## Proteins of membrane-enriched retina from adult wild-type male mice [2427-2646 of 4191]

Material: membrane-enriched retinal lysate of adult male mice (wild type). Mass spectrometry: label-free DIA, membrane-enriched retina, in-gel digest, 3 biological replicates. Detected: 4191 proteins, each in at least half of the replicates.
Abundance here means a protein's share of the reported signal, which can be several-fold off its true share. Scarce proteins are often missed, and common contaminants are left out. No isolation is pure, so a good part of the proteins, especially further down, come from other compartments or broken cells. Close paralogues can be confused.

| gene | protein name | abundance (ppm) | annotated in |
| --- | --- | --- | --- |
| Sec23ip | SEC23-interacting protein | 45 | cytoplasmic vesicle and copii-coated vesicle membrane |
| Cep250 | Centrosome-associated protein CEP250 | 45 | cytoplasm and perinuclear region |
| Nudt16l1 | Tudor-interacting repair regulator protein | 44 | nucleus |
| Tom1 | Target of Myb1 membrane trafficking protein | 44 | cytoplasm and endosome membrane |
| Clcn4 | H(+)/Cl(-) exchange transporter 4 | 44 | early endosome membrane and late endosome membrane |
| Mtcl1 | Microtubule cross-linking factor 1 | 44 | lateral cell membrane and apical cell membrane |
| Dzank1 | Double zinc ribbon and ankyrin repeat-containing protein 1 | 44 | cytoplasm and cytoskeleton |
| Pitpnm2 | Membrane-associated phosphatidylinositol transfer protein 2 | 44 | endomembrane system and cytoplasm |
| Tbc1d9b | TBC1 domain family member 9B | 44 | membrane |
| Msra | Mitochondrial peptide methionine sulfoxide reductase | 44 | mitochondrion and cytoplasm |
| Tenm3 | Teneurin-3 | 44 | cell membrane and cell projection |
| Dtd1 | D-aminoacyl-tRNA deacylase 1 | 44 | nucleus and cytoplasm |
| Sel1l | Protein sel-1 homolog 1 | 44 | endoplasmic reticulum |
| Rap2a | Ras-related protein Rap-2a | 44 | midbody and cell projection |
| Cul2 | Cullin-2 | 44 | nucleus |
| Tpd52l2 | Tumor protein D54 | 44 |  |
| Cul4a | Cullin-4A | 44 |  |
| B9d1 | B9 domain-containing protein 1 | 44 | cytoplasm and cytoskeleton |
| Apex1 | DNA repair nuclease/redox regulator APEX1 | 44 | nucleus and nucleolus |
| Porcn | Protein-serine O-palmitoleoyltransferase porcupine | 44 | endoplasmic reticulum |
| Hexa | Beta-hexosaminidase subunit alpha | 44 | lysosome |
| Sord | Sorbitol dehydrogenase | 44 | mitochondrion and cell projection |
| Gspt1 | Eukaryotic peptide chain release factor GTP-binding subunit ERF3A | 44 |  |
| Cep135 | Centrosomal protein of 135 kDa | 44 | cytoplasm and cytoskeleton |
| Phf5a | PHD finger-like domain-containing protein 5A | 44 | nucleus |
| Svop | Synaptic vesicle 2-related protein | 44 | cytoplasmic vesicle and secretory vesicle |
| Srprb | Signal recognition particle receptor subunit beta | 44 | endoplasmic reticulum |
| Ccdc136 | Coiled-coil domain-containing protein 136 | 44 | cytoplasmic vesicle and secretory vesicle |
| Tprg1l | Tumor protein p63-regulated gene 1-like protein | 44 | cytoplasmic vesicle and secretory vesicle |
| Wdr13 | WD repeat-containing protein 13 | 44 | nucleus |
| Llgl1 | Lethal(2) giant larvae protein homolog 1 | 44 | early endosome membrane and Golgi |
| Kpna6 | Importin subunit alpha-7 | 44 | cytoplasm |
| Ube3b | Ubiquitin-protein ligase E3B | 44 | postsynaptic density |
| Rpe65 | Retinoid isomerohydrolase | 44 | cytoplasm and cell membrane |
| Elapor2 | Endosome/lysosome-associated apoptosis and autophagy regulator family member 2 | 44 | cell membrane |
| Q6PIU9 | Uncharacterized protein FLJ45252 homolog | 44 |  |
| Cacna1f | Voltage-dependent L-type calcium channel subunit alpha-1F | 44 | membrane |
| Smg8 | Nonsense-mediated mRNA decay factor SMG8 | 44 |  |
| Dhodh | Dihydroorotate dehydrogenase (quinone), mitochondrial | 44 | mitochondrion |
| Cltrn | Collectrin | 43 | cell membrane |
| Rad21 | Double-strand-break repair protein rad21 homolog | 43 | nucleus and chromosome |
| Capn2 | Calpain-2 catalytic subunit | 43 | cytoplasm and cell membrane |
| Thop1 | Thimet oligopeptidase | 43 | cytoplasm |
| Ptprs | Receptor-type tyrosine-protein phosphatase S | 43 | cell membrane and cell projection |
| Med16 | Mediator of RNA polymerase II transcription subunit 16 | 43 | nucleus |
| Cyp2d26 | Cytochrome P450 2D26 | 43 | endoplasmic reticulum and microsome membrane |
| Erc1 | ELKS/Rab6-interacting/CAST family member 1 | 43 | cytoplasm and cytoskeleton |
| Erbin | Erbin | 43 | cell junction and hemidesmosome |
| Elp4 | Elongator complex protein 4 | 43 | cytoplasm and nucleus |
| Vwa5a | von Willebrand factor A domain-containing protein 5A | 43 |  |
| Naa15 | N-alpha-acetyltransferase 15, NatA auxiliary subunit | 43 | cytoplasm and nucleus |
| Tmlhe | Trimethyllysine dioxygenase, mitochondrial | 43 | mitochondrion |
| Smarcal1 | SWI/SNF-related matrix-associated actin-dependent regulator of chromatin subfamily A-like protein 1 | 43 | nucleus |
| Ilvbl | 2-hydroxyacyl-CoA lyase 2 | 43 | endoplasmic reticulum |
| Ppp1r3f | Protein phosphatase 1 regulatory subunit 3F | 43 | membrane |
| Vps8 | Vacuolar protein sorting-associated protein 8 homolog | 43 |  |
| Lactb | Serine beta-lactamase-like protein LACTB, mitochondrial | 43 | mitochondrion |
| Ankrd17 | Ankyrin repeat domain-containing protein 17 | 43 | cytoplasm and nucleus |
| Spats2 | Spermatogenesis-associated serine-rich protein 2 | 43 | cytoplasm |
| Rbm15b | Putative RNA-binding protein 15B | 43 | nucleus and nucleoplasm |
| Cyb5a | Cytochrome b5 | 43 | endoplasmic reticulum and microsome membrane |
| Usp46 | Ubiquitin carboxyl-terminal hydrolase 46 | 43 | cytoplasm |
| Arfgef2 | Brefeldin A-inhibited guanine nucleotide-exchange protein 2 | 43 | cytoplasm and membrane |
| Tmub1 | Transmembrane and ubiquitin-like domain-containing protein 1 | 43 | membrane and postsynaptic cell membrane |
| Uckl1 | Uridine-cytidine kinase-like 1 | 43 | cytoplasm and nucleus |
| Ptpmt1 | Phosphatidylglycerophosphatase and protein-tyrosine phosphatase 1 | 43 | mitochondrion |
| Gpaa1 | GPI-anchor transamidase component GPAA1 | 43 | endoplasmic reticulum |
| Rmdn1 | Regulator of microtubule dynamics protein 1 | 43 | cytoplasm and cytoskeleton |
| Naa35 | N-alpha-acetyltransferase 35, NatC auxiliary subunit | 42 | cytoplasm |
| Pitpnm3 | Membrane-associated phosphatidylinositol transfer protein 3 | 42 | endomembrane system |
| Tmcc2 | Transmembrane and coiled-coil domains protein 2 | 42 | endoplasmic reticulum |
| Stx5 | Syntaxin-5 | 42 | endoplasmic reticulum and Golgi |
| Lamp5 | Lysosome-associated membrane glycoprotein 5 | 42 | cytoplasmic vesicle membrane and cell membrane |
| Jak1 | Tyrosine-protein kinase JAK1 | 42 | endomembrane system |
| Sf3b4 | Splicing factor 3B subunit 4 | 42 | nucleus |
| Kiaa0319l | Dyslexia-associated protein KIAA0319-like protein | 42 | cytoplasmic granule membrane and Golgi |
| Ppid | Peptidyl-prolyl cis-trans isomerase D | 42 | cytoplasm and nucleus |
| Esyt2 | Extended synaptotagmin-2 | 42 | cell membrane and endoplasmic reticulum |
| Cnnm1 | Metal transporter CNNM1 | 42 | cell membrane |
| Slc25a31 | ADP/ATP translocase 4 | 42 | mitochondrion and membrane |
| Hcn3 | Potassium/sodium hyperpolarization-activated cyclic nucleotide-gated channel 3 | 42 | cell membrane |
| Dkk3 | Dickkopf-related protein 3 | 42 | secreted |
| Mtpap | Poly(A) RNA polymerase, mitochondrial | 42 | cytoplasm and mitochondrion |
| Nlgn1 | Neuroligin-1 | 42 | cell membrane and postsynaptic density |
| Dmxl1 | DmX-like protein 1 | 42 |  |
| Prpsap1 | Phosphoribosyl pyrophosphate synthase-associated protein 1 | 42 |  |
| Ufsp2 | Ufm1-specific protease 2 | 42 | endoplasmic reticulum and cytoplasm |
| Trappc13 | Trafficking protein particle complex subunit 13 | 42 |  |
| Bcat2 | Branched-chain-amino-acid aminotransferase, mitochondrial | 42 | mitochondrion |
| Kif21a | Kinesin-like protein KIF21A | 42 | cytoplasm and cytoskeleton |
| Clcc1 | Chloride channel CLIC-like protein 1 | 42 | endoplasmic reticulum |
| Scaf8 | SR-related and CTD-associated factor 8 | 42 | nucleus |
| Sae1 | SUMO-activating enzyme subunit 1 | 42 | nucleus |
| Polr2b | DNA-directed RNA polymerase II subunit RPB2 | 42 | nucleus |
| Fam177a1 | Protein FAM177A1 | 42 |  |
| Klhl18 | Kelch-like protein 18 | 42 |  |
| Pitrm1 | Presequence protease, mitochondrial | 42 | mitochondrion |
| Jade3 | Protein Jade-3 | 42 |  |
| Tubgcp2 | Gamma-tubulin complex component 2 | 42 | cytoplasm and cytoskeleton |
| Taok2 | Serine/threonine-protein kinase TAO2 | 42 | cytoplasmic vesicle membrane and cytoplasm |
| Crb1 | Protein crumbs homolog 1 | 42 | apical cell membrane and secreted |
| Anapc2 | Anaphase-promoting complex subunit 2 | 41 |  |
| Clint1 | Clathrin interactor 1 | 41 | cytoplasm and perinuclear region |
| Ranbp2 | E3 SUMO-protein ligase RanBP2 | 41 | nucleus and nuclear pore complex |
| Pnpla6 | Patatin-like phospholipase domain-containing protein 6 | 41 | endoplasmic reticulum |
| Rbp1 | Retinol-binding protein 1 | 41 | cytoplasm and lipid droplet |
| Sipa1l3 | Signal-induced proliferation-associated 1-like protein 3 | 41 | apical cell membrane |
| Nacad | NAC-alpha domain-containing protein 1 | 41 | cytoplasm and nucleus |
| Urgcp | Up-regulator of cell proliferation | 41 | cytoplasm and nucleus |
| Tanc1 | Protein TANC1 | 41 | postsynaptic density |
| Podxl | Podocalyxin | 41 | apical cell membrane and cell projection |
| Eif5 | Eukaryotic translation initiation factor 5 | 41 | cytoplasm |
| Arhgef2 | Rho guanine nucleotide exchange factor 2 | 41 | cytoplasm and cytoskeleton |
| Wdr33 | pre-mRNA 3' end processing protein WDR33 | 41 | nucleus |
| Epb41l5 | Band 4.1-like protein 5 | 41 | cytoplasm and cell junction |
| Cops8 | COP9 signalosome complex subunit 8 | 41 | cytoplasm and nucleus |
| Pcnp | PEST proteolytic signal-containing nuclear protein | 41 | nucleus |
| Mpp1 | 55 kDa erythrocyte membrane protein | 41 | cell membrane and cell projection |
| Aldh1l2 | Mitochondrial 10-formyltetrahydrofolate dehydrogenase | 41 | mitochondrion |
| Rpl29 | Large ribosomal subunit protein eL29 | 41 | cytoplasm |
| Flnc | Filamin-C | 41 | cytoplasm and membrane |
| Lmtk2 | Serine/threonine-protein kinase LMTK2 | 41 | membrane |
| Myo1d | Unconventional myosin-Id | 41 | cytoplasm and perikaryon |
| Ptpn2 | Tyrosine-protein phosphatase non-receptor type 2 | 41 | endoplasmic reticulum and nucleus |
| Agfg1 | Arf-GAP domain and FG repeat-containing protein 1 | 41 | nucleus and cytoplasmic vesicle |
| Rab12 | Ras-related protein Rab-12 | 41 | recycling endosome membrane and lysosome |
| Wdr26 | WD repeat-containing protein 26 | 41 | cytoplasm and nucleus |
| Srek1 | Splicing regulatory glutamine/lysine-rich protein 1 | 41 | nucleus |
| Brix1 | Ribosome biogenesis protein BRX1 homolog | 41 | nucleus and nucleolus |
| Kdm1a | Lysine-specific histone demethylase 1A | 41 | nucleus and chromosome |
| Nisch | Nischarin | 41 | cell membrane and cytoplasm |
| Bag5 | BAG family molecular chaperone regulator 5 | 40 |  |
| Ddx27 | Probable ATP-dependent RNA helicase DDX27 | 40 | nucleus and nucleolus |
| Flrt3 | Leucine-rich repeat transmembrane protein FLRT3 | 40 | cell membrane and presynaptic cell membrane |
| Wwox | WW domain-containing oxidoreductase | 40 | cytoplasm and nucleus |
| Birc6 | Dual E2 ubiquitin-conjugating enzyme/E3 ubiquitin-protein ligase BIRC6 | 40 | Golgi and endosome |
| Psph | Phosphoserine phosphatase | 40 | cytoplasm and cytosol |
| C1ql1 | C1q-related factor | 40 | secreted |
| Atg9a | Autophagy-related protein 9A | 40 | preautophagosomal structure membrane and cytoplasmic vesicle |
| Pisd | Phosphatidylserine decarboxylase proenzyme, mitochondrial | 40 | mitochondrion and cytoplasm |
| Lsm3 | U6 snRNA-associated Sm-like protein LSm3 | 40 | nucleus |
| Ppm1b | Protein phosphatase 1B | 40 | cytoplasm and cytosol |
| Eml1 | Echinoderm microtubule-associated protein-like 1 | 40 | cytoplasm and perinuclear region |
| Q8BGK9 | Uncharacterized protein C3orf18 homolog | 40 | membrane |
| Akap12 | A-kinase anchor protein 12 | 40 | cytoplasm and cytoskeleton |
| Stag2 | Cohesin subunit SA-2 | 40 | nucleus and chromosome |
| P4ha1 | Prolyl 4-hydroxylase subunit alpha-1 | 40 | endoplasmic reticulum |
| Dst | Dystonin | 40 | cytoplasm and cytoskeleton |
| Grsf1 | G-rich sequence factor 1 | 40 | mitochondrion |
| Scp2 | Sterol carrier protein 2 | 40 | cytoplasm and peroxisome |
| Bcas3 | BCAS3 microtubule associated cell migration factor | 40 | nucleus and cytoplasm |
| Mtmr9 | Myotubularin-related protein 9 | 40 | cytoplasm and cell projection |
| Ppp5c | Serine/threonine-protein phosphatase 5 | 40 | nucleus and cytoplasm |
| Pip4p1 | Type 1 phosphatidylinositol 4,5-bisphosphate 4-phosphatase | 40 | late endosome membrane and lysosome |
| Rab3gap2 | Rab3 GTPase-activating protein non-catalytic subunit | 40 | cytoplasm and endoplasmic reticulum |
| Psd | PH and SEC7 domain-containing protein 1 | 40 | cell membrane and cell projection |
| Omg | Oligodendrocyte-myelin glycoprotein | 40 | cell membrane |
| Rapgef5 | Rap guanine nucleotide exchange factor 5 | 40 | nucleus |
| Thoc6 | THO complex subunit 6 homolog | 40 | nucleus |
| Vcpip1 | Deubiquitinating protein VCPIP1 | 40 | nucleus and cytoplasm |
| Ergic3 | Endoplasmic reticulum-Golgi intermediate compartment protein 3 | 40 | endoplasmic reticulum and Golgi |
| Tsfm | Elongation factor Ts, mitochondrial | 40 | mitochondrion |
| Mks1 | Tectonic-like complex member MKS1 | 40 | cytoplasm and cytoskeleton |
| Rtn4rl2 | Reticulon-4 receptor-like 2 | 40 | cell membrane and membrane raft |
| Cdr2 | Cerebellar degeneration-related protein 2 | 40 |  |
| Dgkz | Diacylglycerol kinase zeta | 40 | nucleus and cytoplasm |
| Maneal | Glycoprotein endo-alpha-1,2-mannosidase-like protein | 40 | Golgi |
| Dcaf7 | DDB1- and CUL4-associated factor 7 | 40 | cytoplasm and nucleus |
| Rpgrip1 | X-linked retinitis pigmentosa GTPase regulator-interacting protein 1 | 40 | cell projection and cilium |
| Exd2 | Exonuclease 3'-5' domain-containing protein 2 | 40 | mitochondrion and nucleus |
| Itgb5 | Integrin beta-5 | 40 | cell membrane |
| Crygs | Gamma-crystallin S | 40 |  |
| Snx14 | Sorting nexin-14 | 40 | lysosome and late endosome membrane |
| Amigo1 | Amphoterin-induced protein 1 | 40 | cell membrane and perikaryon |
| Abcf1 | ATP-binding cassette sub-family F member 1 | 40 | cytoplasm and nucleus |
| Telo2 | Telomere length regulation protein TEL2 homolog | 39 | cytoplasm and membrane |
| Kiaa2013 | Uncharacterized protein KIAA2013 | 39 | membrane |
| Nectin2 | Nectin-2 | 39 | cell membrane |
| Rps15 | Small ribosomal subunit protein uS19 | 39 | cytoplasm |
| Armc1 | Armadillo repeat-containing protein 1 | 39 | cytoplasm and mitochondrion |
| Pam16 | Mitochondrial import inner membrane translocase subunit TIM16 | 39 | mitochondrion |
| Taco1 | Translational activator of cytochrome c oxidase 1 | 39 | mitochondrion |
| Rabggta | Geranylgeranyl transferase type-2 subunit alpha | 39 |  |
| Nolc1 | Nucleolar and coiled-body phosphoprotein 1 | 39 | nucleus and nucleolus |
| Wdtc1 | WD and tetratricopeptide repeats protein 1 | 39 |  |
| Psap | Prosaposin | 39 | secreted and lysosome |
| Smg1 | Serine/threonine-protein kinase SMG1 | 39 | nucleus and cytoplasm |
| Dnajb2 | DnaJ homolog subfamily B member 2 | 39 | cytoplasm and nucleus |
| Ccdc22 | Coiled-coil domain-containing protein 22 | 39 | endosome and cytoplasm |
| Niban2 | Protein Niban 2 | 39 | cytoplasm and cytosol |
| Tbc1d24 | TBC1 domain family member 24 | 39 | cell membrane and cytoplasm |
| Fkbp1a | Peptidyl-prolyl cis-trans isomerase FKBP1A | 39 | cytoplasm and cytosol |
| Epha5 | Ephrin type-A receptor 5 | 39 | cell membrane and cell projection |
| Rprd1b | Regulation of nuclear pre-mRNA domain-containing protein 1B | 39 | nucleus |
| Capn5 | Calpain-5 | 39 |  |
| Ptpn23 | Tyrosine-protein phosphatase non-receptor type 23 | 39 | nucleus and cytoplasm |
| Me3 | NADP-dependent malic enzyme, mitochondrial | 39 | mitochondrion |
| Sco1 | Protein SCO1 homolog, mitochondrial | 39 | mitochondrion |
| Slc12a7 | Solute carrier family 12 member 7 | 39 | cell membrane |
| Saraf | Store-operated calcium entry-associated regulatory factor | 39 | endoplasmic reticulum |
| Ufd1 | Ubiquitin recognition factor in ER-associated degradation protein 1 | 39 | nucleus and cytoplasm |
| Epn1 | Epsin-1 | 39 | cytoplasm and cell membrane |
| Entpd5 | Ectonucleoside triphosphate diphosphohydrolase 5 | 39 | endoplasmic reticulum and secreted |
| Sars2 | Serine--tRNA ligase, mitochondrial | 39 | mitochondrion |
| Gar1 | H/ACA ribonucleoprotein complex subunit 1 | 39 | nucleus and nucleolus |
| Acad11 | Acyl-CoA dehydrogenase family member 11 | 39 | peroxisome and mitochondrion |
| Vipr2 | Vasoactive intestinal polypeptide receptor 2 | 39 | cell membrane |
| Sh2b1 | SH2B adapter protein 1 | 39 | cytoplasm and membrane |
| Ube3c | Ubiquitin-protein ligase E3C | 39 |  |
| C1qbp | Complement component 1 Q subcomponent-binding protein, mitochondrial | 39 | mitochondrion and nucleus |
| Mrps5 | Small ribosomal subunit protein uS5m | 39 | mitochondrion |
| Pdk2 | [Pyruvate dehydrogenase (acetyl-transferring)] kinase isozyme 2, mitochondrial | 39 | mitochondrion |
| Thap11 | THAP domain-containing protein 11 | 39 | nucleus and cytoplasm |
| Prepl | Prolyl endopeptidase-like | 39 | cytoplasm and cytosol |
| Stat5b | Signal transducer and activator of transcription 5B | 39 | cytoplasm and nucleus |
| Tnrc6c | Trinucleotide repeat-containing gene 6C protein | 39 |  |
| Gstz1 | Maleylacetoacetate isomerase | 39 | cytoplasm |
| Wnk2 | Serine/threonine-protein kinase WNK2 | 39 | cytoplasm and cell membrane |
| Srsf9 | Serine/arginine-rich splicing factor 9 | 39 | nucleus |
| Luc7l | Putative RNA-binding protein Luc7-like 1 | 39 |  |